## TLN1 Talin-1 in Gallus gallus

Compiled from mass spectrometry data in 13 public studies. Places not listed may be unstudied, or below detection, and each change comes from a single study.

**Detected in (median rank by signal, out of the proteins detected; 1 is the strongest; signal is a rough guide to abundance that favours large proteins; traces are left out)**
• bursa of Fabricius (Gallus gallus with Reticuloendotheliosis virus)  #3 of 5600 (1 study)
• embryonic fibroblasts  #25 of 2300 (1 study)
• DT40 cells  #66 of 5100 (2 studies, 43 to 88)
• DF-1 cells (Gallus gallus with Infectious bursal disease virus)  #95 of 2900 (1 study)
• DF-1 cells  #95 of 2800 (1 study)
• skeletal muscle  #63 of 1000 (1 study)
• chondrogenic micromass culture  #620 of 5900 (1 study)
• brain  #1000 of 6300 (1 study)
• liver  #810 of 3300 (2 studies, 240 to 1400)
• midbrain  #1200 of 5800 (1 study)
• breast muscle  #660 of 1300 (1 study)

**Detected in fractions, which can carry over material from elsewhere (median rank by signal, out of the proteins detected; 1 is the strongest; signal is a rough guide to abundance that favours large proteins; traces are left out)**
• DT40 cells, chromatin  #160 of 4200 (1 study)
• pectoralis major muscle, sarcoplasmic reticulum  #250 of 1700 (1 study)

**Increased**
• day 15 vs day 1 of chondrogenic culture — chondrogenic micromass cultures from chicken embryonic limb bud chondroprogenitor cells — 2x (n=3)
• day 6 vs day 1 of chondrogenic culture — chondrogenic micromass cultures from chicken embryonic limb bud chondroprogenitor cells — 2.1x (n=3)

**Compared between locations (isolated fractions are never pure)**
• migrasomes (collagen) vs cell body — Gallus gallus embryo cells — 1.6x higher (n=3)